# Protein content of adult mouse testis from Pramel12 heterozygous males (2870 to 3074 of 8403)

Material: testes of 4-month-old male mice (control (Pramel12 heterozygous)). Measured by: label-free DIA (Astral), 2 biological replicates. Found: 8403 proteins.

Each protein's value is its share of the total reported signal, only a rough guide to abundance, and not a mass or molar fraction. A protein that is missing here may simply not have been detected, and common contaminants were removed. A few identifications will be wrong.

Capn6 (Calpain-6): 60 ppm; Ubtd2 (Ubiquitin domain-containing protein 2): 60 ppm; Msl3b (MSL complex subunit 3B): 60 ppm; Rimbp3 (RIMS-binding protein 3): 60 ppm; Slc27a1 (Long-chain fatty acid transport protein 1): 60 ppm; Lamtor3 (Ragulator complex protein LAMTOR3): 60 ppm; Brdt (Bromodomain testis-specific protein): 60 ppm; Igf2bp3 (Insulin-like growth factor 2 mRNA-binding protein 3): 60 ppm; Wbp2nl (Postacrosomal sheath WW domain-binding protein): 60 ppm.
Dync2i2 (Cytoplasmic dynein 2 intermediate chain 2): 60 ppm; Ehd4 (EH domain-containing protein 4): 60 ppm; Trip13 (Pachytene checkpoint protein 2 homolog): 60 ppm; Pard6b (Partitioning defective 6 homolog beta): 60 ppm; Cd2bp2 (CD2 antigen cytoplasmic tail-binding protein 2): 60 ppm; Dmrtb1 (Doublesex- and mab-3-related transcription factor B1): 60 ppm; Clasp1 (CLIP-associating protein 1): 60 ppm; Scyl1 (N-terminal kinase-like protein): 60 ppm; CJ062_MOUSE (Uncharacterized protein C10orf62 homolog): 60 ppm.
Ddrgk1 (DDRGK domain-containing protein 1): 60 ppm; Smc5 (Structural maintenance of chromosomes protein 5): 59 ppm; Stk36 (Serine/threonine-protein kinase 36): 59 ppm; Ppat (Amidophosphoribosyltransferase): 59 ppm; Trappc13 (Trafficking protein particle complex subunit 13): 59 ppm; Fam209 (Protein FAM209): 59 ppm; Mettl26 (Methyltransferase-like 26): 59 ppm; Lrrc28 (Leucine-rich repeat-containing protein 28): 59 ppm; Dmac2l (ATP synthase subunit s, mitochondrial): 59 ppm.
Ca5b (Carbonic anhydrase 5B, mitochondrial): 59 ppm; Smyd5 (Protein-lysine N-trimethyltransferase SMYD5): 59 ppm; Ptpn1 (Tyrosine-protein phosphatase non-receptor type 1): 59 ppm; Zpbp2 (Zona pellucida-binding protein 2): 59 ppm; Ubr7 (Putative E3 ubiquitin-protein ligase UBR7): 59 ppm; Rhot1 (Mitochondrial Rho GTPase 1): 59 ppm; Ubfd1 (Ubiquitin domain-containing protein UBFD1): 59 ppm; Dus3l (tRNA-dihydrouridine(47) synthase [NAD(P)(+)]-like): 59 ppm; Dusp13b (Dual specificity protein phosphatase 13B): 59 ppm.
SMAKA_MOUSE (Small membrane A-kinase anchor protein): 59 ppm; Glrx5 (Glutaredoxin-related protein 5, mitochondrial): 59 ppm; Fads1 (Acyl-CoA (8-3)-desaturase): 59 ppm; Ube4b (Ubiquitin conjugation factor E4 B): 59 ppm; Thoc1 (THO complex subunit 1): 59 ppm; Pigk (GPI-anchor transamidase): 59 ppm; Ankrd28 (Serine/threonine-protein phosphatase 6 regulatory ankyrin repeat subunit A): 59 ppm; Tfrc (Transferrin receptor protein 1): 59 ppm; Ambp (Protein AMBP): 59 ppm.
Tmem267 (Transmembrane protein 267): 59 ppm; Plcd1 (1-phosphatidylinositol 4,5-bisphosphate phosphodiesterase delta-1): 59 ppm; Pggt1b (Geranylgeranyl transferase type-1 subunit beta): 59 ppm; Iscu (Iron-sulfur cluster assembly enzyme ISCU): 59 ppm; Acp6 (Lysophosphatidic acid phosphatase type 6): 59 ppm; Pex5l (PEX5-related protein): 59 ppm; Stxbp2 (Syntaxin-binding protein 2): 59 ppm; Gss (Glutathione synthetase): 59 ppm; Rtn1 (Reticulon-1): 59 ppm.
Osbpl8 (Oxysterol-binding protein-related protein 8): 59 ppm; Wdr18 (WD repeat-containing protein 18): 59 ppm; Bax (Apoptosis regulator BAX): 59 ppm; Ctsl (Procathepsin L): 59 ppm; Osbpl1a (Oxysterol-binding protein-related protein 1): 59 ppm; Cnot3 (CCR4-NOT transcription complex subunit 3): 59 ppm; Snx12 (Sorting nexin-12): 59 ppm; Tex14 (Inactive serine/threonine-protein kinase TEX14): 59 ppm; Atp6v0a1 (V-type proton ATPase 116 kDa subunit a 1): 59 ppm.
Aip (AH receptor-interacting protein): 58 ppm; Rpgrip1l (Protein fantom): 58 ppm; Cd36 (Platelet glycoprotein 4): 58 ppm; Abcf3 (ATP-binding cassette sub-family F member 3): 58 ppm; Man2c1 (Alpha-mannosidase 2C1): 58 ppm; Srpra (Signal recognition particle receptor subunit alpha): 58 ppm; Arih2 (E3 ubiquitin-protein ligase ARIH2): 58 ppm; Cbx1 (Chromobox protein homolog 1): 58 ppm; Glt8d1 (Glycosyltransferase 8 domain-containing protein 1): 58 ppm.
Timm9 (Mitochondrial import inner membrane translocase subunit Tim9): 58 ppm; Hpcal1 (Hippocalcin-like protein 1): 58 ppm; Sardh (Sarcosine dehydrogenase, mitochondrial): 58 ppm; Stxbp1 (Syntaxin-binding protein 1): 58 ppm; Atp2b1 (Plasma membrane calcium-transporting ATPase 1): 58 ppm; Znf622 (Cytoplasmic 60S subunit biogenesis factor ZNF622): 58 ppm; Kif11 (Kinesin-like protein KIF11): 58 ppm; Dhrs11 (Dehydrogenase/reductase SDR family member 11): 58 ppm; Gtf3c4 (General transcription factor 3C polypeptide 4): 58 ppm.
Bbs7 (BBSome complex member BBS7): 58 ppm; Ppp1ca (Serine/threonine-protein phosphatase PP1-alpha catalytic subunit): 58 ppm; Mmut (Methylmalonyl-CoA mutase, mitochondrial): 58 ppm; Coro1a (Coronin-1A): 58 ppm; Angel2 (Protein angel homolog 2): 58 ppm; Ubap1 (Ubiquitin-associated protein 1): 58 ppm; Ankzf1 (tRNA endonuclease ANKZF1): 58 ppm; Ppp3ca (Protein phosphatase 3 catalytic subunit alpha): 58 ppm; Tamm41 (Phosphatidate cytidylyltransferase, mitochondrial): 58 ppm.
Znf638 (Zinc finger protein 638): 58 ppm; Spmip4 (Sperm-associated microtubule inner protein 4): 58 ppm; Top1 (DNA topoisomerase 1): 58 ppm; Spata3 (Spermatogenesis-associated protein 3): 57 ppm; Alkbh6 (Probable RNA/DNA demethylase ALKBH6): 57 ppm; Sdhaf4 (Succinate dehydrogenase assembly factor 4, mitochondrial): 57 ppm; Bcas2 (Pre-mRNA-splicing factor SPF27): 57 ppm; Tp53bp1 (TP53-binding protein 1): 57 ppm; Zmpste24 (CAAX prenyl protease 1 homolog): 57 ppm.
Pald1 (Paladin): 57 ppm; Pdpr (Pyruvate dehydrogenase phosphatase regulatory subunit, mitochondrial): 57 ppm; Rars2 (Probable arginine--tRNA ligase, mitochondrial): 57 ppm; Dhcr7 (7-dehydrocholesterol reductase): 57 ppm; B2m (Beta-2-microglobulin): 57 ppm; Sfxn1 (Sideroflexin-1): 57 ppm; Mindy3 (Ubiquitin carboxyl-terminal hydrolase MINDY-3): 57 ppm; Cog3 (Conserved oligomeric Golgi complex subunit 3): 57 ppm; Srsf4 (Serine/arginine-rich splicing factor 4): 57 ppm.
Mccc2 (Methylcrotonoyl-CoA carboxylase beta chain, mitochondrial): 57 ppm; Nop56 (Nucleolar protein 56): 57 ppm; Rbm44 (RNA-binding protein 44): 57 ppm; Abhd16a (Phosphatidylserine lipase ABHD16A): 57 ppm; Lrrcc1 (Leucine-rich repeat and coiled-coil domain-containing protein 1): 57 ppm; Gtsf1l (Gametocyte-specific factor 1-like): 57 ppm; Pih1d1 (PIH1 domain-containing protein 1): 57 ppm; Aqp8 (Aquaporin-8): 57 ppm; Ube2g2 (Ubiquitin-conjugating enzyme E2 G2): 57 ppm.
Cd200 (OX-2 membrane glycoprotein): 57 ppm; Dpm3 (Dolichol-phosphate mannosyltransferase subunit 3): 57 ppm; Nectin3 (Nectin-3): 57 ppm; Dnaaf9 (Dynein axonemal assembly factor 9): 57 ppm; Decr2 (Peroxisomal 2,4-dienoyl-CoA reductase [(3E)-enoyl-CoA-producing]): 57 ppm; Fam118a (Protein FAM118A): 57 ppm; Spag9 (C-Jun-amino-terminal kinase-interacting protein 4): 57 ppm; Dda1 (DET1- and DDB1-associated protein 1): 57 ppm; Cdk7 (Cyclin-dependent kinase 7): 57 ppm.
Spart (Spartin): 57 ppm; Kifbp (KIF-binding protein): 57 ppm; Os9 (Protein OS-9): 57 ppm; Rdh14 (Retinol dehydrogenase 14): 57 ppm; Bcs1l (Mitochondrial chaperone BCS1): 57 ppm; Romo1 (Reactive oxygen species modulator 1): 57 ppm; Hgs (Hepatocyte growth factor-regulated tyrosine kinase substrate): 57 ppm; Cpne1 (Copine-1): 56 ppm; Sh3bgrl2 (SH3 domain-binding glutamic acid-rich-like protein 2): 56 ppm.
Abcb6 (ATP-binding cassette sub-family B member 6): 56 ppm; Dock7 (Dedicator of cytokinesis protein 7): 56 ppm; Crem (cAMP-responsive element modulator): 56 ppm; Dtd1 (D-aminoacyl-tRNA deacylase 1): 56 ppm; Slc25a17 (Peroxisomal membrane protein PMP34): 56 ppm; Sgsm3 (Small G protein signaling modulator 3): 56 ppm; Atl1 (Atlastin-1): 56 ppm; Arid2 (AT-rich interactive domain-containing protein 2): 56 ppm; Gpat2 (Glycerol-3-phosphate acyltransferase 2, mitochondrial): 56 ppm.
Clptm1 (Putative lipid scramblase CLPTM1): 56 ppm; Rabac1 (Prenylated Rab acceptor protein 1): 56 ppm; Ubac2 (Ubiquitin-associated domain-containing protein 2): 56 ppm; Gnaq (Guanine nucleotide-binding protein G(q) subunit alpha): 56 ppm; Oxsr1 (Serine/threonine-protein kinase OSR1): 56 ppm; Adi1 (Acireductone dioxygenase): 56 ppm; Eri3 (ERI1 exoribonuclease 3): 56 ppm; Polr2b (DNA-directed RNA polymerase II subunit RPB2): 56 ppm; Mme (Neprilysin): 56 ppm.
Ppp1r10 (Serine/threonine-protein phosphatase 1 regulatory subunit 10): 56 ppm; Rsbn1 (Lysine-specific demethylase 9): 56 ppm; Pcyox1 (Prenylcysteine oxidase 1): 56 ppm; Npc2 (NPC intracellular cholesterol transporter 2): 56 ppm; Ttc4 (Tetratricopeptide repeat protein 4): 56 ppm; Ift80 (Intraflagellar transport protein 80 homolog): 56 ppm; Stk25 (Serine/threonine-protein kinase 25): 56 ppm; Abhd14b (Putative protein-lysine deacylase ABHD14B): 56 ppm; Hp1bp3 (Heterochromatin protein 1-binding protein 3): 56 ppm.
Mtch1 (Mitochondrial carrier homolog 1): 56 ppm; Clybl (Citramalyl-CoA lyase, mitochondrial): 56 ppm; Ilk (Scaffold protein ILK): 56 ppm; Sufu (Suppressor of fused homolog): 56 ppm; Col4a4 (Collagen alpha-4(IV) chain): 56 ppm; Lin7c (Protein lin-7 homolog C): 56 ppm; Ppp3r2 (Calcineurin subunit B type 2): 56 ppm; Srp14 (Signal recognition particle 14 kDa protein): 56 ppm; Itih2 (Inter-alpha-trypsin inhibitor heavy chain H2): 56 ppm.
Pacs2 (Phosphofurin acidic cluster sorting protein 2): 56 ppm; Camk4 (Calcium/calmodulin-dependent protein kinase type IV): 56 ppm; Pex16 (Peroxisomal membrane protein PEX16): 56 ppm; Appl2 (DCC-interacting protein 13-beta): 56 ppm; Yipf4 (Protein YIPF4): 56 ppm; Rbms1 (RNA-binding motif, single-stranded-interacting protein 1): 56 ppm; Igf2bp1 (Insulin-like growth factor 2 mRNA-binding protein 1): 56 ppm; Acyp2 (Acylphosphatase-2): 56 ppm; Ascc3 (Activating signal cointegrator 1 complex subunit 3): 55 ppm.
Cdk16 (Cyclin-dependent kinase 16): 55 ppm; Myo6 (Unconventional myosin-VI): 55 ppm; Yipf5 (Protein YIPF5): 55 ppm; Prok2 (Prokineticin-2): 55 ppm; Traf3ip1 (TRAF3-interacting protein 1): 55 ppm; Ube3c (Ubiquitin-protein ligase E3C): 55 ppm; Tmem50b (Transmembrane protein 50B): 55 ppm; Pdlim3 (PDZ and LIM domain protein 3): 55 ppm; Efhc2 (EF-hand domain-containing family member C2): 55 ppm.
Tln2 (Talin-2): 55 ppm; Bnip1 (Vesicle transport protein SEC20): 55 ppm; Pcolce (Procollagen C-endopeptidase enhancer 1): 55 ppm; Ube2s (Ubiquitin-conjugating enzyme E2 S): 55 ppm; Stkld1 (Serine/threonine kinase-like domain-containing protein STKLD1): 55 ppm; Rnf123 (E3 ubiquitin-protein ligase RNF123): 55 ppm; Rragc (Ras-related GTP-binding protein C): 55 ppm; Gtf2e2 (General transcription factor IIE subunit 2): 55 ppm; Ate1 (Arginyl-tRNA--protein transferase 1): 55 ppm.
Pigu (GPI-anchor transamidase component PIGU): 55 ppm; Crbn (Protein cereblon): 55 ppm; Ndrg1 (Protein NDRG1): 55 ppm; Pygm (Glycogen phosphorylase, muscle form): 55 ppm; Chkb (Choline/ethanolamine kinase): 55 ppm; Hormad1 (HORMA domain-containing protein 1): 55 ppm; Efr3a (Protein EFR3 homolog A): 55 ppm.